## 4-Phosphoerythronic acid

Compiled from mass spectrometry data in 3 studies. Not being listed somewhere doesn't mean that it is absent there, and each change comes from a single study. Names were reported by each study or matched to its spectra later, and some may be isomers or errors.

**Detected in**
cultured cells (Escherichia coli)	1 study
blood serum (Homo sapiens)	1 study
urine (Rattus norvegicus)	1 study